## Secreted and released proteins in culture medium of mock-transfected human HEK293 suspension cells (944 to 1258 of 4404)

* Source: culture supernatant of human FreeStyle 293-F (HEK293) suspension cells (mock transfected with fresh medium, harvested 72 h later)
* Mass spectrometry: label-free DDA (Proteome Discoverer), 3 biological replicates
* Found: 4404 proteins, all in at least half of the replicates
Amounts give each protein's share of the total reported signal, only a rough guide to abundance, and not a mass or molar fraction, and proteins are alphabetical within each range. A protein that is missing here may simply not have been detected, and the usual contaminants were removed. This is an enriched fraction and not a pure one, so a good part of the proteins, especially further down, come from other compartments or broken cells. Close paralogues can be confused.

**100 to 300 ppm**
* Lethal(3)malignant brain tumor-like protein 1 (A0A590UK80)
* Costars family protein ABRACL (ABRACL)
* Apoptotic chromatin condensation inducer in the nucleus (ACIN1)
* Long-chain-fatty-acid--CoA ligase 4 (ACSL4); annotated in: mitochondrion and peroxisome
* Acireductone dioxygenase (ADI1); annotated in: cytoplasm and nucleus
* Adenosine kinase (ADK); annotated in: nucleus and cytoplasm
* A-kinase anchor protein 12 (AKAP12); annotated in: cytoplasm and cell cortex
* Angiomotin (AMOT); annotated in: cell junction and tight junction
* Annexin A3 (ANXA3)
* AP-2 complex subunit alpha-1 (AP2A1); annotated in: cell membrane and membrane
* AP-2 complex subunit mu (AP2M1); annotated in: cell membrane and membrane
* AP-3 complex subunit beta-1 (AP3B1); annotated in: cytoplasmic vesicle and clathrin-coated vesicle membrane
* Actin-related protein 2/3 complex subunit 1A (ARPC1A); annotated in: cytoplasm and cytoskeleton
* Actin-related protein 2/3 complex subunit 3 (ARPC3); annotated in: cytoplasm and cytoskeleton
* Arsenite methyltransferase (AS3MT); annotated in: cytoplasm and cytosol
* ATP synthase F(1) complex subunit beta, mitochondrial (ATP5F1B); annotated in: mitochondrion
* Brain acid soluble protein 1 (BASP1); annotated in: cell membrane and cell projection
* Apoptosis regulator BAX (BAX); annotated in: mitochondrion and cytoplasm
* Bone morphogenetic protein 6 (BMP6); annotated in: secreted
* eIF5-mimic protein 1 (BZW2); annotated in: cytoplasm
* Complement component 1 Q subcomponent-binding protein, mitochondrial (C1QBP); annotated in: mitochondrion and nucleus
* Carbonic anhydrase-related protein 11 (CA11); annotated in: secreted
* Calnexin (CANX); annotated in: endoplasmic reticulum and mitochondrion
* Calpain-1 catalytic subunit (CAPN1); annotated in: cytoplasm and cell membrane
* Calpain-2 catalytic subunit (CAPN2); annotated in: cytoplasm and cell membrane
* F-actin-capping protein subunit alpha-2 (CAPZA2)
* Histone-arginine methyltransferase CARM1 (CARM1); annotated in: nucleus and cytoplasm
* Cystathionine beta-synthase-like protein (CBS)
* Chromobox protein homolog 1 (CBX1)
* Cyclin-dependent kinase 2 (CDK2); annotated in: cytoplasm and cytoskeleton
* Cyclin-dependent kinase 4 (CDK4); annotated in: cytoplasm and nucleus
* Craniofacial development protein 1 (CFDP1); annotated in: chromosome and centromere
* Cofilin-2 (CFL2); annotated in: nucleus and cytoplasm
* Secretogranin-1 (CHGB); annotated in: secreted
* Charged multivesicular body protein 4b (CHMP4B); annotated in: cytoplasm and cytosol
* Chondroitin sulfate synthase 2 (CHPF); annotated in: Golgi and cytoplasm
* CAP-Gly domain-containing linker protein 1 (CLIP1); annotated in: cytoplasm and cytoskeleton
* Methylosome subunit pICln (CLNS1A); annotated in: cytoplasm and cytosol
* Coatomer subunit epsilon (COPE); annotated in: cytoplasm and Golgi
* COP9 signalosome complex subunit 5 (COPS5); annotated in: cytoplasm and cytosol
* Coronin-1B (CORO1B); annotated in: cytoplasm and cytoskeleton
* Quinone oxidoreductase (CRYZ); annotated in: cytoplasm
* Cystatin-B (CSTB); annotated in: cytoplasm and nucleus
* CTP synthase 2 (CTPS2)
* Cathepsin B (CTSB); annotated in: lysosome and melanosome
* CXXC motif containing zinc binding protein (CZIB)
* Drebrin (DBN1); annotated in: cytoplasm and cell projection
* ATP-dependent RNA helicase DDX19A (DDX19A); annotated in: cytoplasm and nucleus
* DEAD box protein 5 (DDX5)
* Density-regulated protein (DENR); annotated in: cytoplasm
* Deoxyhypusine synthase (DHPS)
* DnaJ homolog subfamily B member 11 (DNAJB11); annotated in: endoplasmic reticulum
* DnaJ homolog subfamily C member 9 (DNAJC9); annotated in: nucleus and cytoplasm
* Dihydropyrimidinase-related protein 3 (DPYSL3); annotated in: cytoplasm and cell projection
* Destrin (DSTN)
* Thymidylate kinase (DTYMK)
* Deoxyuridine 5'-triphosphate nucleotidohydrolase, mitochondrial (DUT); annotated in: nucleus and mitochondrion
* Cytoplasmic dynein 1 intermediate chain 2 (DYNC1I2); annotated in: cytoplasm and cytoskeleton
* Enoyl-CoA hydratase, mitochondrial (ECHS1); annotated in: mitochondrion
* Eukaryotic translation initiation factor 2A (EIF2A)
* Eukaryotic translation initiation factor 2 subunit 2 (EIF2S2); annotated in: cytoplasm and cytosol
* Eukaryotic translation initiation factor 3 subunit J (EIF3J); annotated in: cytoplasm
* Eukaryotic translation initiation factor 3 subunit K (EIF3K); annotated in: nucleus and cytoplasm
* Eukaryotic translation initiation factor 4E (EIF4E); annotated in: cytoplasm and p-body
* Eukaryotic translation initiation factor 5 (EIF5); annotated in: cytoplasm
* Echinoderm microtubule-associated protein-like 2 (EML2); annotated in: cytoplasm and cytoskeleton
* Echinoderm microtubule-associated protein-like 4 (EML4); annotated in: cytoplasm and cytoskeleton
* Gamma-enolase (ENO2); annotated in: cytoplasm and cell membrane
* Ectonucleotide pyrophosphatase/phosphodiesterase family member 1 (ENPP1); annotated in: cell membrane and basolateral cell membrane
* RNA-binding protein EWS (EWSR1)
* Fatty acid-binding protein 5 (FABP5); annotated in: cytoplasm and nucleus
* Protein FAM136A (FAM136A)
* NADPH:adrenodoxin oxidoreductase, mitochondrial (FDXR); annotated in: mitochondrion
* Flap endonuclease 1 (FEN1); annotated in: nucleus and nucleolus
* Fumarate hydratase, mitochondrial (FH); annotated in: mitochondrion and cytoplasm
* Four and a half LIM domains protein 1 (FHL1)
* Lysosomal alpha-glucosidase (GAA); annotated in: lysosome
* Galactose mutarotase (GALM); annotated in: cytoplasm
* Polypeptide N-acetylgalactosaminyltransferase 10 (GALNT10); annotated in: Golgi
* Polypeptide N-acetylgalactosaminyltransferase 18 (GALNT18); annotated in: Golgi
* GTPase-activating protein and VPS9 domain-containing protein 1 (GAPVD1); annotated in: membrane and endosome
* Lysosomal acid glucosylceramidase (GBA1); annotated in: lysosome
* 1,4-alpha-glucan-branching enzyme (GBE1)
* Growth/differentiation factor 11 (GDF11); annotated in: secreted
* Ganglioside GM2 activator (GM2A); annotated in: lysosome
* Guanine nucleotide-binding protein G(i) subunit alpha-3 (GNAI3); annotated in: cytoplasm and cell membrane
* N-acetylglucosamine-6-sulfatase (GNS); annotated in: lysosome
* Glutathione synthetase (GSS)
* Glutathione S-transferase Mu 2 (GSTM2); annotated in: cytoplasm
* Glycogenin-1 (GYG1); annotated in: cytoplasm and nucleus
* Histone H1.2 (H1-2); annotated in: nucleus and chromosome
* 40S ribosomal protein S17 (H3BNC9)
* Histone acetyltransferase type B catalytic subunit (HAT1); annotated in: nucleus and mitochondrion
* Histone deacetylase 1 (HDAC1); annotated in: nucleus
* Heme-binding protein 2 (HEBP2); annotated in: cytoplasm and mitochondrion
* High mobility group protein HMG-I/HMG-Y (HMGA1); annotated in: nucleus and chromosome
* Heterogeneous nuclear ribonucleoprotein D-like (HNRNPDL); annotated in: nucleus and cytoplasm
* Heterogeneous nuclear ribonucleoprotein R (HNRNPR); annotated in: nucleus and microsome
* Heterogeneous nuclear ribonucleoprotein U-like protein 1 (HNRNPUL1); annotated in: nucleus
* Heparan-sulfate 6-O-sulfotransferase 2 (HS6ST2); annotated in: membrane
* Isocitrate dehydrogenase [NADP], mitochondrial (IDH2); annotated in: mitochondrion
* Importin-4 (IPO4); annotated in: cytoplasm and nucleus
* Immunity-related GTPase family Q protein (IRGQ); annotated in: lysosome and cytoplasmic vesicle
* Inositol-3-phosphate synthase 1 (ISYNA1); annotated in: cytoplasm
* Kinesin-like protein KIF23 (KIF23); annotated in: nucleus and cytoplasm
* KIF-binding protein (KIFBP)
* Kinesin light chain (KLC1)
* Importin subunit alpha-5 (KPNA1); annotated in: cytoplasm and nucleus
* La-related protein 1 (LARP1); annotated in: cytoplasm and cytoplasmic granule
* Delta(14)-sterol reductase LBR (LBR); annotated in: nucleus and endoplasmic reticulum
* Leucine-rich repeat LGI family member 2 (LGI2); annotated in: secreted
* Lipopolysaccharide-responsive and beige-like anchor protein (LRBA)
* Leucine-rich PPR motif-containing protein, mitochondrial (LRPPRC); annotated in: mitochondrion and nucleus
* Leucine-rich repeat-containing protein 40 (LRRC40)
* Acyl-protein thioesterase 2 (LYPLA2); annotated in: cytoplasm
* Leucine zipper transcription factor-like protein 1 (LZTFL1); annotated in: cytoplasm
* Dual specificity mitogen-activated protein kinase kinase 2 (MAP2K2); annotated in: cytoplasm and membrane
* Mini-chromosome maintenance complex-binding protein (MCMBP); annotated in: nucleus
* LRP chaperone MESD (MESD); annotated in: endoplasmic reticulum
* Hepatocyte growth factor receptor (MET); annotated in: membrane and secreted
* Alpha-1,6-mannosyl-glycoprotein 2-beta-N-acetylglucosaminyltransferase (MGAT2); annotated in: Golgi
* Afadin (MLLT4)
* MOB kinase activator 1A (MOB1A)
* Mannose-6-phosphate isomerase (MPI); annotated in: cytoplasm
* 3-mercaptopyruvate sulfurtransferase (MPST); annotated in: cytoplasm and mitochondrion
* Methylthioribose-1-phosphate isomerase (MRI1); annotated in: nucleus and cytoplasm
* Metastasis-associated protein MTA2 (MTA2); annotated in: nucleus
* Diphosphomevalonate decarboxylase (MVD); annotated in: cytoplasm
* MYG1 exonuclease (MYG1); annotated in: nucleus and nucleoplasm
* N-alpha-acetyltransferase 25, NatB auxiliary subunit (NAA25); annotated in: cytoplasm
* NEDD8-activating enzyme E1 regulatory subunit (NAE1); annotated in: cell membrane
* Neurochondrin (NCDN); annotated in: cytoplasm and cytosol
* Protein NDRG1 (NDRG1); annotated in: cytoplasm and cytosol
* Adaptin ear-binding coat-associated protein 2 (NECAP2); annotated in: cytoplasmic vesicle and clathrin-coated vesicle membrane
* Na(+)/H(+) exchange regulatory cofactor NHE-RF1 (NHERF1); annotated in: cytoplasm and apical cell membrane
* NAD(P) transhydrogenase, mitochondrial (NNT); annotated in: mitochondrion
* Nucleolar and coiled-body phosphoprotein 1 (NOLC1)
* RNA cytosine C(5)-methyltransferase NSUN2 (NSUN2); annotated in: nucleus and nucleolus
* 5'-nucleotidase domain-containing protein 1 (NT5DC1)
* FMR1-interacting protein NUFIP2 (NUFIP2); annotated in: nucleus and cytoplasm
* Prolyl 3-hydroxylase 1 (P3H1); annotated in: endoplasmic reticulum and secreted
* Platelet-activating factor acetylhydrolase IB subunit alpha2 (PAFAH1B2); annotated in: cytoplasm
* Platelet-activating factor acetylhydrolase IB subunit alpha1 (PAFAH1B3); annotated in: cytoplasm
* Polyadenylate-binding protein-interacting protein 1 (PAIP1); annotated in: cytoplasm
* Protein PBDC1 (PBDC1)
* Platelet-derived growth factor C (PDGFC); annotated in: cytoplasm and cytosol
* 14 kDa phosphohistidine phosphatase (PHPT1); annotated in: cytoplasm
* Perilipin-3 (PLIN3); annotated in: lipid droplet and endosome membrane
* Plastin-1 (PLS1); annotated in: cytoplasm and cell projection
* Phosphopantothenate--cysteine ligase (PPCS)
* Protein phosphatase methylesterase 1 (PPME1)
* Serine/threonine-protein phosphatase 2A 56 kDa regulatory subunit delta isoform (PPP2R5D); annotated in: cytoplasm and nucleus
* Thioredoxin-dependent peroxide reductase, mitochondrial (PRDX3); annotated in: mitochondrion and cytoplasm
* cAMP-dependent protein kinase catalytic subunit alpha (PRKACA); annotated in: cytoplasm and cell membrane
* Protein PRRC2A (PRRC2A); annotated in: cytoplasm and nucleus
* Protein PRRC2C (PRRC2C); annotated in: cytoplasm and stress granule
* 26S proteasome non-ATPase regulatory subunit 4 (PSMD4)
* Prostaglandin E synthase 3 (PTGES3)
* Pseudouridine-5'-phosphatase (PUDP)
* Dihydropteridine reductase (QDPR)
* Nicotinate-nucleotide pyrophosphorylase [carboxylating] (QPRT)
* Sulfhydryl oxidase 2 (QSOX2); annotated in: membrane and secreted
* Ras-related protein Rab-2A (RAB2A); annotated in: endoplasmic reticulum and melanosome
* Ras-related protein Rab-5C (RAB5C); annotated in: cell membrane and early endosome membrane
* Ras-related protein Rap-1b (RAP1B); annotated in: cell membrane and cytoplasm
* RNA-binding protein 3 (RBM3); annotated in: nucleus and cytoplasm
* Reticulocalbin-1 (RCN1); annotated in: endoplasmic reticulum
* Replication factor C subunit 2 (RFC2); annotated in: nucleus
* Ribonuclease inhibitor (RNH1); annotated in: cytoplasm and nucleus
* Large ribosomal subunit protein uL5 (RPL11); annotated in: nucleus and nucleolus
* Large ribosomal subunit protein uL13 (RPL13A); annotated in: cytoplasm
* Large ribosomal subunit protein eL20 (RPL18A); annotated in: cytoplasm
* Large ribosomal subunit protein eL22 (RPL22); annotated in: cytoplasm
* Large ribosomal subunit protein uL14 (RPL23); annotated in: cytoplasm
* Large ribosomal subunit protein eL31 (RPL31); annotated in: cytoplasm
* 60S ribosomal protein L32 (RPL32)
* Large ribosomal subunit protein P1 (RPLP1)
* Small ribosomal subunit protein eS10 (RPS10); annotated in: cytoplasm and nucleus
* Small ribosomal subunit protein uS12 (RPS23); annotated in: cytoplasm and cytosol
* Small ribosomal subunit protein eS25 (RPS25); annotated in: cytoplasm
* Small ribosomal subunit protein eS28 (RPS28); annotated in: cytoplasm and cytosol
* Small ribosomal subunit protein eS6 (RPS6); annotated in: cytoplasm and nucleus
* Secernin-1 (SCRN1); annotated in: cytoplasm
* Semaphorin-3D (SEMA3D); annotated in: secreted
* Small glutamine-rich tetratricopeptide repeat-containing protein alpha (SGTA); annotated in: cytoplasm and nucleus
* Adapter SH3BGRL (SH3BGRL); annotated in: cytoplasm and cytosol
* Serine hydroxymethyltransferase, cytosolic (SHMT1); annotated in: cytoplasm
* Superkiller complex protein 3 (SKIC3); annotated in: cytoplasm and nucleus
* Monocarboxylate transporter 1 (SLC16A1); annotated in: cell membrane and basolateral cell membrane
* Structural maintenance of chromosomes protein 2 (SMC2); annotated in: nucleus and cytoplasm
* Structural maintenance of chromosomes protein 4 (SMC4); annotated in: nucleus and cytoplasm
* Spermine synthase (SMS)
* U1 small nuclear ribonucleoprotein 70 kDa (SNRNP70); annotated in: nucleus and nucleoplasm
* Small nuclear ribonucleoprotein-associated proteins B and B' (SNRPB); annotated in: cytoplasm and cytosol
* Small nuclear ribonucleoprotein E (SNRPE); annotated in: cytoplasm and cytosol
* Sorting nexin-12 (SNX12)
* Sorting nexin-5 (SNX5); annotated in: endosome and early endosome
* Sorbitol dehydrogenase (SORD); annotated in: mitochondrion and cell projection
* Serine/arginine-rich splicing factor 3 (SRSF3); annotated in: nucleus and cytoplasm
* Serine/arginine-rich splicing factor 7 (SRSF7); annotated in: nucleus and cytoplasm
* Sulfotransferase 1A1 (SULT1A1); annotated in: cytoplasm
* Small ubiquitin-related modifier 1 (SUMO1); annotated in: nucleus and cytoplasm
* Symplekin (SYMPK); annotated in: cytoplasm and cytoskeleton
* TATA-binding protein-associated factor 2N (TAF15); annotated in: nucleus and cytoplasm
* Transcription elongation factor A protein 1 (TCEA1)
* Tissue factor pathway inhibitor (TFPI); annotated in: secreted and microsome membrane
* Thrombospondin type-1 domain-containing protein 4 (THSD4); annotated in: secreted and extracellular space
* THUMP domain-containing protein 1 (THUMPD1)
* Transportin-1 (TNPO1); annotated in: cytoplasm and nucleus
* Tripeptidyl-peptidase 2 (TPP2); annotated in: cytoplasm and nucleus
* Trafficking protein particle complex subunit (TRAPPC4)
* Pachytene checkpoint protein 2 homolog (TRIP13)
* Translin-associated protein X (TSNAX); annotated in: cytoplasm and perinuclear region
* Tubulin--tyrosine ligase-like protein 12 (TTLL12); annotated in: cytoplasm and midbody
* Elongation factor Tu, mitochondrial (TUFM); annotated in: mitochondrion
* Twinfilin-2 (TWF2); annotated in: cytoplasm and cytoskeleton
* Thioredoxin domain-containing protein 17 (TXNDC17); annotated in: cytoplasm
* Splicing factor U2AF 65 kDa subunit (U2AF2); annotated in: nucleus
* NEDD8-activating enzyme E1 catalytic subunit (UBA3)
* Ubiquitin recognition factor in ER-associated degradation protein 1 (UFD1); annotated in: nucleus and cytoplasm
* UL16-binding protein 2 (ULBP2); annotated in: cell membrane and endoplasmic reticulum
* Protein unc-45 homolog A (UNC45A)
* WW domain-binding protein 2 (WBP2); annotated in: cytoplasm and nucleus
* Methylosome protein WDR77 (WDR77); annotated in: nucleus and cytoplasm
* Exportin-T (XPOT); annotated in: nucleus and cytoplasm
* Xylulose kinase (XYLB)
* Xylosyltransferase 2 (XYLT2); annotated in: Golgi and secreted

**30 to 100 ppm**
* L-aminoadipate-semialdehyde dehydrogenase-phosphopantetheinyl transferase (AASDHPPT); annotated in: cytoplasm and cytosol
* Putative protein-lysine deacylase ABHD14B (ABHD14B); annotated in: cytoplasm and nucleus
* Acetyl-CoA acetyltransferase, mitochondrial (ACAT1); annotated in: mitochondrion
* Adipose-secreted signaling protein (ADISSP); annotated in: secreted
* ADP-ribosylhydrolase ARH3 (ADPRS); annotated in: nucleus and cytoplasm
* V-type proton ATPase subunit B, brain isoform (ATP6V1B2); annotated in: apical cell membrane and melanosome
* N-acetyllactosaminide beta-1,3-N-acetylglucosaminyltransferase 2 (B3GNT2); annotated in: Golgi
* Bone morphogenetic protein 7 (BMP7); annotated in: secreted
* Peripheral plasma membrane protein CASK (CASK); annotated in: nucleus and cytoplasm
* Coiled-coil domain-containing protein 25 (CCDC25); annotated in: cell membrane and endomembrane system
* CD2-associated protein (CD2AP); annotated in: cytoplasm and cytoskeleton
* Centrosomal protein of 170 kDa (CEP170); annotated in: cytoplasm and cytoskeleton
* Centrosomal protein 43 (CEP43); annotated in: cytoplasm and cytoskeleton
* Coatomer subunit gamma-2 (COPG2); annotated in: cytoplasm and cytosol
* Copine-1 (CPNE1); annotated in: nucleus and cytoplasm
* Oxygen-dependent coproporphyrinogen-III oxidase, mitochondrial (CPOX); annotated in: mitochondrion
* CWF19-like protein 1 (CWF19L1)
* Exosome complex exonuclease RRP44 (DIS3); annotated in: cytoplasm and nucleus
* DnaJ homolog subfamily B member 1 (DNAJB1); annotated in: cytoplasm and nucleus
* Developmentally-regulated GTP-binding protein 1 (DRG1); annotated in: nucleus and cytoplasm
* Dual specificity protein phosphatase 3 (DUSP3); annotated in: nucleus and cytoplasm
* Elongation factor 1-alpha 2 (EEF1A2); annotated in: endoplasmic reticulum
* EMILIN-2 (EMILIN2); annotated in: secreted and extracellular space
* Ephrin type-A receptor 7 (EPHA7); annotated in: cell membrane
* ERO1-like protein alpha (ERO1A); annotated in: endoplasmic reticulum and Golgi
* Electron transfer flavoprotein subunit alpha, mitochondrial (ETFA); annotated in: mitochondrion
* Protein FAM50A (FAM50A); annotated in: nucleus
* Alpha-ketoglutarate-dependent dioxygenase FTO (FTO); annotated in: nucleus and cytoplasm
* Guanidinoacetate N-methyltransferase (GAMT)
* GMP reductase (GMPR2)
* Glyoxylate reductase/hydroxypyruvate reductase (GRHPR)
* Glutathione reductase, mitochondrial (GSR); annotated in: mitochondrion and cytoplasm
* General transcription factor II-I (GTF2I); annotated in: cytoplasm and nucleus
* 5'-deoxynucleotidase HDDC2 (HDDC2)
* Non-histone chromosomal protein HMG-14 (HMGN1); annotated in: nucleus and cytoplasm
* High mobility group nucleosome-binding domain-containing protein 3 (HMGN3); annotated in: nucleus
* BLOC-2 complex member HPS6 (HPS6); annotated in: microsome membrane and cytoplasm
* Hsp70-binding protein 1 (HSPBP1)
* Insulin-like growth factor-binding protein 7 (IGFBP7); annotated in: secreted
* IST1 homolog (IST1)
* Lamin-B2 (LMNB2); annotated in: nucleus
* Beta-mannosidase (MANBA); annotated in: lysosome
* Midkine (MDK); annotated in: secreted
* Proliferation marker protein Ki-67 (MKI67); annotated in: chromosome and nucleus
* Natural cytotoxicity triggering receptor 3 ligand 1 (NCR3LG1); annotated in: cell membrane
* Vesicle-fusing ATPase (NSF); annotated in: cytoplasm
* NudC domain-containing protein 2 (NUDCD2); annotated in: chromosome and centromere
* Nucleoporin p54 (NUP54); annotated in: nucleus and nuclear pore complex
* Bifunctional 3'-phosphoadenosine 5'-phosphosulfate synthase 1 (PAPSS1)
* Proprotein convertase subtilisin/kexin type 6 (PCSK6)
* PDZ and LIM domain protein 5 (PDLIM5); annotated in: postsynaptic density and presynapse
* Pyridoxal kinase (PDXK); annotated in: cytoplasm and cytosol
* Prefoldin subunit 2 (PFDN2); annotated in: nucleus and cytoplasm
* Prohibitin-2 (PHB2); annotated in: mitochondrion and cytoplasm
* 1-phosphatidylinositol 4,5-bisphosphate phosphodiesterase gamma-1 (PLCG1); annotated in: cell projection and lamellipodium
* Pyridoxine-5'-phosphate oxidase (PNPO)
* Protein phosphatase 1 regulatory subunit 14B (PPP1R14B); annotated in: cytoplasm
* Protein phosphatase 3 catalytic subunit alpha (PPP3CA); annotated in: cytoplasm and cell membrane
* Paraspeckle component 1 (PSPC1); annotated in: nucleus and nucleolus
* Tyrosine-protein phosphatase non-receptor type 23 (PTPN23); annotated in: nucleus and cytoplasm
* Geranylgeranyl transferase type-2 subunit alpha (RABGGTA)
* Ran-binding protein 3 (RANBP3); annotated in: cytoplasm and nucleus
* RNA-binding protein 12 (RBM12); annotated in: nucleus
* ATP-dependent DNA helicase Q1 (RECQL); annotated in: nucleus
* Replication protein A 14 kDa subunit (RPA3); annotated in: nucleus
* Large ribosomal subunit protein uL29 (RPL35); annotated in: cytoplasm
* Large ribosomal subunit protein uL6 (RPL9); annotated in: cytoplasm
* Ribosome-binding protein 1 (RRBP1); annotated in: endoplasmic reticulum
* Sec1 family domain-containing protein 1 (SCFD1); annotated in: cytoplasm and endoplasmic reticulum
* Splicing factor 3A subunit 2 (SF3A2); annotated in: nucleus
* Endophilin-A2 (SH3GL1); annotated in: cytoplasm and early endosome membrane
* Neutral amino acid transporter B(0) (SLC1A5); annotated in: cell membrane and melanosome
* SWI/SNF complex subunit SMARCC1 (SMARCC1); annotated in: nucleus and cytoplasm
* Small nuclear ribonucleoprotein Sm D1 (SNRPD1); annotated in: cytoplasm and cytosol
* Small nuclear ribonucleoprotein Sm D3 (SNRPD3); annotated in: cytoplasm and cytosol
* Msx2-interacting protein (SPEN); annotated in: nucleus
* Sorcin (SRI); annotated in: cytoplasm and sarcoplasmic reticulum membrane
* Signal recognition particle subunit SRP72 (SRP72); annotated in: cytoplasm and endoplasmic reticulum
* Stanniocalcin-1 (STC1); annotated in: secreted
* Spermatid perinuclear RNA-binding protein (STRBP); annotated in: cytoplasm
* Synapse-associated protein 1 (SYAP1); annotated in: cytoplasm and perinuclear region
* Trafficking protein particle complex subunit 3 (TRAPPC3); annotated in: Golgi and endoplasmic reticulum
* Tubulin alpha-4A chain (TUBA4A); annotated in: cytoplasm and cytoskeleton
* Thioredoxin domain-containing protein 12 (TXNDC12); annotated in: endoplasmic reticulum
* Ubiquitin domain-containing protein UBFD1 (UBFD1)
* Ubiquitin carboxyl-terminal hydrolase 14 (USP14); annotated in: cytoplasm and cell membrane
* Ribosome biogenesis protein WDR12 (WDR12); annotated in: nucleus and nucleolus
* Zyxin (ZYX); annotated in: cytoplasm and cytoskeleton